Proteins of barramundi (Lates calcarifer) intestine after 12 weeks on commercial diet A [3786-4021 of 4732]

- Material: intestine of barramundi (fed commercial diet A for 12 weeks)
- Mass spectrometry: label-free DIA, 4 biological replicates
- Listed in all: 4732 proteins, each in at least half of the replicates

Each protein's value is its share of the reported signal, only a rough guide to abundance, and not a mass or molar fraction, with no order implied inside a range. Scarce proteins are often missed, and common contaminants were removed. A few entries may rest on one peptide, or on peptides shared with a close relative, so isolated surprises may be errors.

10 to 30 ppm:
- NLRC3-like protein (A0A182AVW5)
- Solute carrier family 25 member 51b (A0A4W6C744)
- Eukaryotic translation initiation factor 2-alpha kinase 2 (A0A4W6CDK7)
- NACHT domain-containing protein (A0A4W6CPT4)
- RING-type domain-containing protein (A0A4W6CSD5)
- Rab interacting lysosomal protein (A0A4W6DN19)
- Peptidase M60 domain-containing protein (A0A4W6DQN5)
- non-specific protein-tyrosine kinase (EC 2.7.10.2) (A0A4W6DU76)
- Complement component c3b, tandem duplicate 2 (A0A4W6EEJ4)
- B30.2/SPRY domain-containing protein (A0A4W6EX82)
- L1 cell adhesion molecule, paralog a (A0A4W6EYG1)
- NACHT domain-containing protein (A0A4W6EZ06)
- Latent transforming growth factor beta binding protein 4 (A0A4W6FSX8)
- Ring finger protein 213b (A0A4W6FUW9)
- Pleckstrin homology domain containing A2 (A0A4W6GB68)
- adenosine deaminase (EC 3.5.4.4) (ADA2) [A0A4W6BU31]
- Aldehyde dehydrogenase (ALDH3B2) [A0A4W6E0Z4]
- Anti-silencing function 1B histone chaperone (ASF1B) [A0A4W6DLJ8]
- Ribosome biogenesis protein BOP1 (Block of proliferation 1 protein) (BOP1) [A0A4W6DVV1]
- Bystin-like (BYSL) [A0A4W6ENP0]
- Zgc:101716 (C8orf76) [A0A4W6ED20]
- Carbonic anhydrase VIII (CA8) [A0A4W6CPB7]
- Calpain 7 (CAPN7) [A0A4W6D3C8]
- Calcium and integrin binding 1 (calmyrin) (CIB1) [A0A4W6EH75]
- COMM domain containing 4 (COMMD4) [A0A4W6DHU0]
- Cleavage and polyadenylation specificity factor subunit 4 (CPSF 30 kDa subunit) (Cleavage and polyadenylation specificity factor 30 kDa subunit) (CPSF4) [A0A4W6DD24]
- protein-serine/threonine phosphatase (EC 3.1.3.16) (CTDNEP1) [A0A4W6CTY0]
- Chymotrypsin-like (CTRL) [A0A4W6CY37]
- Cathepsin La (ctsla) [A0A4W6FJD7]
- RNA helicase (EC 3.6.4.13) (DHX38) [A0A4W6G2A2]
- DnaJ homolog subfamily C member 2 (DNAJC2) [A0A4W6E700]
- DOP1 leucine zipper like protein B (DOP1B) [A0A4W6CIQ2]
- Dihydropyrimidine dehydrogenase (DPYD) [A0A4W6E688]
- alpha-1,2-Mannosidase (EC 3.2.1.-) (EDEM3) [A0A4W6FT91]
- Translation initiation factor eIF2B subunit beta (eIF2B GDP-GTP exchange factor subunit beta) (EIF2B2) [A0A4W6CZK4]
- Translation initiation factor eIF2B subunit delta (eIF2B GDP-GTP exchange factor subunit delta) (EIF2B4) [A0A4W6E283]
- Exocyst complex component 7 (Exocyst complex component Exo70) (EXOC7) [A0A4W6E859]
- Formimidoyltransferase-cyclodeaminase (EC 2.1.2.5) (EC 4.3.1.4) (Formiminotransferase-cyclodeaminase) (FTCD) [A0A4W6BP38]
- Polypeptide N-acetylgalactosaminyltransferase (EC 2.4.1.-) (Protein-UDP acetylgalactosaminyltransferase) (GALNT2) [A0A4W6G0C1]
- GC-rich sequence DNA-binding factor 2 (gcfc2) [A0A4W6G104]
- GH3 domain containing (GHDC) [A0A4W6BM00]
- G protein-coupled receptor 108 (GPR108) [A0A4W6G9P9]
- Nucleolar GTP-binding protein 1 (GTPBP4) [A0A4W6BNJ6]
- glycogenin glucosyltransferase (EC 2.4.1.186) (GYG1) [A0A4W6D8M7]
- Haloacid dehalogenase-like hydrolase domain-containing protein 2 (HDHD2) [A0A4W6FVZ4]
- HEAT repeat containing 5B (HEATR5B) [A0A4W6CCK2]
- Heat shock protein family, member 7 (cardiovascular) (HSPB7) [A0A4W6BPX9]
- Interleukin enhancer binding factor 3b (ILF3) [A0A4W6EDA7]
- Interferon regulatory factor 2 binding protein 1 (IRF2BP1) [A0A4W6DZL8]
- Interferon stimulated protein 15b (ISG-15b) [A0A3G3NDG5]
- Lysine-specific histone demethylase (EC 1.14.99.66) (KDM1A) [A0A4W6EPT8]
- Importin subunit alpha (KPNA1) [A0A4W6DJC0]
- RNA binding motif protein 4.3 (LOC108882018) [A0A4W6CWG2]
- AIG1-type G domain-containing protein (LOC108888104) [A0A4W6CN07]
- Synaptophysin (LOC108890559) [A0A4W6EFU3]
- Ig-like domain-containing protein (LOC108892854) [A0A4W6F2G0]
- SWI/SNF related, matrix associated, actin dependent regulator of chromatin, subfamily e, member 1 (LOC108898497) [A0A4W6DXK5]
- CARD domain-containing protein (LOC108900116) [A0A4W6CZ50]
- Leucine rich repeat containing 57 (LRRC57) [A0A4W6G6J8]
- Leucine rich repeat containing 8 VRAC subunit Aa (LRRC8A) [A0A4W6BQG3]
- Leucine rich repeat and sterile alpha motif containing 1 (LRSAM1) [A0A4W6DGA2]
- Large subunit GTPase 1 homolog (LSG1) [A0A4W6DQV4]
- Mediator of RNA polymerase II transcription subunit 16 (Mediator complex subunit 16) (MED16) [A0A4W6FVR8]
- Mediator of RNA polymerase II transcription subunit 23 (Mediator complex subunit 23) (MED23) [A0A4W6EKM7]
- NADH dehydrogenase [ubiquinone] 1 alpha subcomplex subunit 11 (Complex I-B14.7) (NADH-ubiquinone oxidoreductase subunit B14.7) (ndufa11) [A0A4W6CYF4]
- NADH dehydrogenase [ubiquinone] 1 beta subcomplex subunit 6 (Complex I-B17) (NADH-ubiquinone oxidoreductase B17 subunit) (NDUFB6) [A0A4W6C8F1]
- Nucleoporin NSP1-like C-terminal domain-containing protein (nup62l) [A0A4W6FVY7]
- Paladin (PALD1) [A0A4W6EW23]
- Astrocytic phosphoprotein PEA-15 (15 kDa phosphoprotein enriched in astrocytes) (PEA15) [A0A4W6F087]
- phosphoribosylformylglycinamidine synthase (EC 6.3.5.3) (Formylglycinamide ribonucleotide amidotransferase) (Formylglycinamide ribotide amidotransferase) (PFAS) [A0A4W6D2F1]
- Popeye domain containing 2 (POPDC2) [A0A4W6EZB6]
- Prolactin regulatory element binding (PREB) [A0A4W6C118]
- Phosphatidylinositol-3,4,5-trisphosphate dependent Rac exchange factor 1 (PREX1) [A0A4W6CLA5]
- peptidyl-tRNA hydrolase (EC 3.1.1.29) (PTRHD1) [A0A4W6EUC7]
- RAB3 GTPase activating protein subunit 2 (non-catalytic) (RAB3GAP2) [A0A4W6C6N3]
- UV excision repair protein RAD23 (RAD23B) [A0A4W6CG24]
- Regulator of chromosome condensation (RCC1) [A0A4W6CGN2]
- Replication protein A subunit (RPA1) [A0A4W6FMN7]
- SH3 and PX domains 2B (SH3PXD2B) [A0A4W6EMQ9]
- Structural maintenance of chromosomes protein (SMC2) [A0A4W6G657]
- Small nuclear ribonucleoprotein polypeptide A' (SNRPA1) [A0A4W6D037]
- Suppressor of tumorigenicity 14 protein homolog (EC 3.4.21.109) (Serine protease 14) (st14a) [A0A4W6CKC6]
- TBC1 domain family member 8B (TBC1D8B) [A0A4W6FGX1]
- V-type proton ATPase subunit a (TCIRG1) [A0A4W6C057]
- Thymocyte nuclear protein 1 (THYN1) [A0A4W6G722]
- TIA1 cytotoxic granule-associated RNA binding protein-like 1 (tial1) [A0A4W6CUX2]
- uroporphyrinogen-III synthase (EC 4.2.1.75) (Hydroxymethylbilane hydrolyase [cyclizing]) (Uroporphyrinogen-III cosynthase) (UROS) [A0A4W6F5U7]
- Vitronectin b (vtnb) [A0A4W6F647]
- E3 ubiquitin-protein ligase XIAP (xiap) [A0A4W6CEK8]

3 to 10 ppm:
- Rho-GAP domain-containing protein (A0A4W6BMA5)
- Ribosomal L1 domain containing 1 (A0A4W6BQA5)
- Macro domain-containing protein (A0A4W6BVJ6)
- Ig-like domain-containing protein (A0A4W6C066)
- VWFA domain-containing protein (A0A4W6CII6)
- Beta-galactosidase (EC 3.2.1.23) (A0A4W6CU85)
- Thymocyte selection associated family member 2 (A0A4W6DHK8)
- Si:dkey-30c15.13 (A0A4W6DLR3)
- G domain-containing protein (A0A4W6DZD7)
- Zonadhesin, like (A0A4W6ECJ7)
- Ig-like domain-containing protein (A0A4W6ECY8)
- AAA+ ATPase domain-containing protein (A0A4W6EGT4)
- Pentraxin family member (A0A4W6EHJ6)
- Chemokine interleukin-8-like domain-containing protein (A0A4W6EL51)
- BTB domain-containing protein (A0A4W6EZ93)
- E3 ubiquitin-protein ligase (EC 2.3.2.27) (A0A4W6FBY1)
- Fascin domain-containing protein (A0A4W6FEE8)
- Histone H2B (A0A4W6FJQ2)
- Myosin IXB (A0A4W6FR10)
- SRCR domain-containing protein (A0A4W6FY21)
- Achalasia, adrenocortical insufficiency, alacrimia (AAAS) [A0A4W6F2J5]
- Alanine--tRNA ligase (EC 6.1.1.7) (AARS2) [A0A4W6DKH0]
- Acyl-Coenzyme A binding domain containing 3 (ACBD3) [A0A4W6D8I5]
- Acireductone dioxygenase (ADI1) [A0A4W6C6J0]
- Afadin, adherens junction formation factor (AFDN) [A0A4W6EQJ3]
- Acylglycerol kinase, mitochondrial (EC 2.7.1.107) (EC 2.7.1.138) (EC 2.7.1.94) (Multiple substrate lipid kinase) (AGK) [A0A4W6BXV4]
- Aryl hydrocarbon receptor 2 (ahr2) [A0A4W6DXM9]
- RAC-alpha serine/threonine-protein kinase (EC 2.7.11.1) (RAC-PK-alpha) (AKT1) [A0A4W6DTD9]
- Alpha-1,3/1,6-mannosyltransferase ALG2 (EC 2.4.1.132) (EC 2.4.1.257) (GDP-Man:Man(1)GlcNAc(2)-PP-Dol alpha-1,3-mannosyltransferase) (ALG2) [A0A4W6CKB9]
- Ankyrin repeat domain 22 (ANKRD22) [A0A4W6EW02]
- Ankyrin repeat and sterile alpha motif domain containing 1A (ANKS1A) [A0A4W6DD64]
- Rho guanine nucleotide exchange factor (GEF) 3, like (arhgef3l) [A0A4W6ETJ9]
- ASPSCR1 tether for SLC2A4, UBX domain containing (aspscr1) [A0A4W6CHI8]
- Sodium/potassium-transporting ATPase subunit beta (ATP1B2) [A0A4W6CSC7]
- Bridge-like lipid transfer protein family member 2 (BLTP2) [A0A4W6DLX5]
- BMS1 ribosome biogenesis factor (BMS1) [A0A4W6FI82]
- non-specific serine/threonine protein kinase (EC 2.7.11.1) (CDC42BPA) [A0A4W6CHI2]
- non-specific serine/threonine protein kinase (EC 2.7.11.1) (CDC42BPB) [A0A4W6EH11]
- Cyclin-dependent kinase 12 (EC 2.7.11.22) (EC 2.7.11.23) (Cell division protein kinase 12) (CDK12) [A0A4W6F1G0]
- Coiled-coil-helix-coiled-coil-helix domain containing 2 (CHCHD2) [A0A4W6CQP7]
- Lipid scramblase CLPTM1L (Cisplatin resistance-related protein 9) (Cleft lip and palate transmembrane protein 1-like protein) (CLPTM1L) [A0A4W6DRD6]
- Conserved oligomeric Golgi complex subunit 7 (Component of oligomeric Golgi complex 7) (COG7) [A0A4W6BRX0]
- Coatomer subunit zeta (COPZ2) [A0A4W6C1U0]
- Cytoplasmic FMR1-interacting protein (CYFIP2) [A0A4W6CEU7]
- RNA helicase (EC 3.6.4.13) (DDX54) [A0A4W6CDC2]
- dihydrofolate reductase (EC 1.5.1.3) (dhfr) [A0A4W6FM14]
- Dihydroorotate dehydrogenase (quinone), mitochondrial (DHOdehase) (EC 1.3.5.2) (DHODH) [A0A4W6EQZ9]
- RNA helicase (EC 3.6.4.13) (DHX58) [A0A4W6CTU2]
- DnaJ homolog subfamily C member 10 (DNAJC10) [A0A4W6EMF6]
- Dedicator of cytokinesis 4b (DOCK4) [A0A4W6G2Q5]
- Dedicator of cytokinesis 7 (DOCK7) [A0A4W6DDD4]
- dTMP kinase (EC 2.7.4.9) (DTYMK) [A0A4W6DDJ1]
- Eukaryotic translation initiation factor 3 subunit E (eIF3e) (Eukaryotic translation initiation factor 3 subunit 6) (EIF3E) [A0A4W6DUP5]
- Eukaryotic translation initiation factor 3 subunit J (eIF3j) (Eukaryotic translation initiation factor 3 subunit 1) (eIF-3-alpha) (eIF3 p35) (EIF3J) [A0A4W6F1I6]
- E1A binding protein p400 (EP400) [A0A4W6FKP6]
- Fas-activated serine/threonine kinase (fastk) [A0A4W6CDI1]
- Fibrillin 1 (FBN1) [A0A4W6BZ44]
- F-box and leucine rich repeat protein 20 (FBXL20) [A0A4W6EZ52]
- Chromosome 12 open reading frame 4 (FERRY3) [A0A4W6DB95]
- Fucose-1-phosphate guanylyltransferase (FPGT) [A0A4W6BJT5]
- Glutamine amidotransferase-like class 1 domain-containing protein 1 (Parkinson disease 7 domain-containing protein 1) (gatd1) [A0A4W6DXT3]
- N-acetylglucosamine-6-sulfatase (EC 3.1.6.14) (Glucosamine-6-sulfatase) (GNS) [A0A4W6D7Z9]
- Glyoxylate reductase/hydroxypyruvate reductase b (grhprb) [A0A4W6BJ09]
- E3 ubiquitin-protein ligase (EC 2.3.2.26) (HECTD1) [A0A4W6DFM9]
- Integrator complex subunit 11 (Cleavage and polyadenylation-specific factor 3-like protein) (INTS11) [A0A4W6FML5]
- Chymotrypsinogen (K9MXV0)
- Leucine carboxyl methyltransferase 1 (EC 2.1.1.233) (LCMT1) [A0A4W6G8Z7]
- LEM domain containing 3 (LEMD3) [A0A4W6ELU5]
- Lemur tyrosine kinase 2 (LMTK2) [A0A4W6DX93]
- Prolyl 4-hydroxylase subunit alpha-1 (EC 1.14.11.2) (Procollagen-proline,2-oxoglutarate-4-dioxygenase subunit alpha-1) (LOC108874730) [A0A4W6E4J6]
- Oxysterol-binding protein (LOC108876928) [A0A4W6ECG4]
- Cytochrome P450, family 2, subfamily AD, polypeptide 2 (LOC108879028) [A0A4W6D3Z3]
- Natterin-3 (LOC108881646) [A0A4W6CS51]
- Rho GTPase activating protein 12b (LOC108884343) [A0A4W6CMA6]
- RING-type domain-containing protein (LOC108887909) [A0A4W6C5U0]
- Ferritin (LOC108890260) [A0A4W6ER29]
- Oxysterol-binding protein (LOC108890493) [A0A4W6EBJ1]
- Tenascin isoform X2 (LOC108891255) [A0A4W6F148]
- Metalloendopeptidase (EC 3.4.24.-) (LOC108893869) [A0A4W6FI68]
- Leucine rich repeat containing 20 (LRRC20) [A0A4W6EZA5]
- Protein MEMO1 (Mediator of ErbB2-driven cell motility 1) (MEMO1) [A0A4W6CJK0]
- tRNA (guanine-N(7)-)-methyltransferase (METTL1) [A0A4W6F3V6]
- Methyltransferase-like 26 (mettl26) [A0A4W6C8Y2]
- Ubiquitin carboxyl-terminal hydrolase (EC 3.4.19.12) (MINDY1) [A0A4W6DQM0]
- Mitochondrial intermediate peptidase (MIPEP) [A0A4W6D3S7]
- Large ribosomal subunit protein bL17m (39S ribosomal protein L17, mitochondrial) (MRPL17) [A0A4W6BI27]
- Mitochondrial ribosomal protein S23 (MRPS23) [A0A4W6CLU4]
- Nuclear export mediator factor (NEMF) [A0A4W6EKJ2]
- Nucleoside diphosphate kinase (EC 2.7.4.6) (NME3) [A0A4W6BSV3]
- Glycylpeptide N-tetradecanoyltransferase (EC 2.3.1.97) (NMT2) [A0A4W6CAU8]
- Nucleolar protein 10 (NOP10) [A0A4W6C8P0]
- N-acetylneuraminate lyase (EC 4.1.3.3) (NPL) [A0A4W6FSW9]
- 5'-nucleotidase domain containing 3 (NT5DC3) [A0A4W6F2A8]
- Olfactory marker protein a (OMP) [A0A4W6FY05]
- 5-oxoprolinase, ATP-hydrolysing (OPLAH) [A0A4W6F969]
- PAN2-PAN3 deadenylation complex catalytic subunit PAN2 (PAN2) [A0A4W6FAQ1]
- PCI domain-containing protein 2 (CSN12-like protein) (PCID2) [A0A4W6FT96]
- 6-phosphofructo-2-kinase/fructose-2,6-bisphosphatase 2 (EC 2.7.1.105) (EC 3.1.3.46) (6PF-2-K/Fru-2,6-P2ase heart-type isozyme) (PFKFB2) [A0A4W6F740]
- Geranylgeranyl transferase type-1 subunit beta (EC 2.5.1.59) (Geranylgeranyl transferase type I subunit beta) (PGGT1B) [A0A4W6BTM9]
- Phospholipase D family member 4 (PLD4) [A0A4W6DGL6]
- Phospholipid transfer protein (PLTP) [A0A4W6FHU8]
- DNA-directed RNA polymerase subunit beta (EC 2.7.7.6) (POLR2B) [A0A4W6BKH3]
- DNA-directed RNA polymerase subunit (POLR2I) [A0A4W6G0I6]
- peptidylprolyl isomerase (EC 5.2.1.8) (PPIG) [A0A4W6FM83]
- Peptidyl-prolyl cis-trans isomerase (PPIase) (EC 5.2.1.8) (PPIL1) [A0A4W6D9Z2]
- SMEK homolog 1 (PPP4R3A) [A0A4W6EP17]
- Ran-binding protein 9 (RANBP9) [A0A4W6BMG1]
- Retinol binding protein 4, plasma (RBP4) [A0A4W6CHS6]
- RALBP1 associated Eps domain containing 1 (REPS1) [A0A4W6FR05]
- Serine/threonine-protein kinase RIO1 (EC 2.7.11.1) (RIOK1) [A0A4W6CN28]
- Receptor tyrosine kinase like orphan receptor 2 (ROR2) [A0A4W6DIU3]
- Ribosome production factor 2 homolog (Ribosome biogenesis protein RPF2 homolog) (RPF2) [A0A4W6BSH0]
- Serum amyloid A protein (SAA) [D8V161]
- Scavenger receptor class B member 1 (SR-BI) (SCARB1) [A0A4W6EZB4]
- Selenocysteine lyase (EC 4.4.1.16) (SCLY) [A0A4W6DDQ0]
- Sideroflexin 2 (SFXN2) [A0A4W6DSH6]
- Ig-like domain-containing protein (si:ch211-264f5.6) [A0A4W6CJP1]
- Diacylglycerol kinase (DAG kinase) (EC 2.7.1.107) (si:dkey-172j4.3) [A0A4W6CFA2]
- Solute carrier family 25 member 18 (slc25a18) [A0A4W6BTD9]
- SWI/SNF related, matrix associated, actin dependent regulator of chromatin, subfamily a, member 2 (smarca2) [A0A4W6FJ13]
- SWI/SNF-related matrix-associated actin-dependent regulator of chromatin subfamily B member 1 (SMARCB1) [A0A4W6CR50]
- Spindlin a (spinb) [A0A4W6DZ46]
- TAF5 RNA polymerase II, TATA box binding protein (TBP)-associated factor (TAF5) [A0A4W6C958]
- Transporter associated with antigen processing, subunit type t, teleost specific (tap2t) [A0A4W6E2A1]
- Transducin beta like 1 X-linked (TBL1Y) [A0A4W6CK51]
- Mitochondrial import inner membrane translocase subunit Tim21 (TIMM21) [A0A4W6E2N3]
- Transmembrane 4 L six family member 21a (tm4sf21a) [A0A4W6BMF8]
- Transmembrane 9 superfamily member (TM9SF1) [A0A4W6D519]
- Transmembrane protein 106B (TMEM106B) [A0A4W6CEK6]
- Transmembrane protein 205 (tmem205) [A0A4W6ECE3]
- Transmembrane protein 209 (TMEM209) [A0A4W6FK98]
- Tenascin Ca (TNC) [A0A4W6CV15]
- DNA topoisomerase I (EC 5.6.2.1) (DNA topoisomerase 1) (TOP1) [A0A4W6ES88]
- Trafficking protein particle complex subunit 13 (TRAPPC13) [A0A4W6CKK4]
- Trafficking protein particle complex subunit 6B (TRAPPC6B) [A0A4W6CU39]
- Trafficking protein particle complex subunit 9 (TRAPPC9) [A0A4W6CGJ3]
- Tetraspanin 31 (TSPAN31) [A0A4W6C6R8]
- Ubiquitin-conjugating enzyme E2R 2 (ube2r2) [A0A4W6CSL9]
- E3 ubiquitin-protein ligase (EC 2.3.2.27) (UBR3) [A0A4W6FPU5]
- UEV domain-containing protein (uevld) [A0A4W6EHB9]
- Ubiquitin carboxyl-terminal hydrolase 47 (Deubiquitinating enzyme 47) (Ubiquitin thioesterase 47) (Ubiquitin-specific-processing protease 47) (USP47) [A0A4W6G1R3]
- Vacuole membrane protein 1 (VMP1) [A0A4W6CS90]
- VPS37C subunit of ESCRT-I (VPS37C) [A0A4W6BUK7]
- non-specific serine/threonine protein kinase (EC 2.7.11.1) (VRK1) [A0A4W6FA49]
- WD repeat-containing protein 18 (WDR18) [A0A4W6FUS5]
- Protein YIPF3 (YIP1 family member 3) (YIPF3) [A0A4W6CLW0]
- Zinc finger CCCH-type containing 7B (ZC3H7B) [A0A4W6FZS4]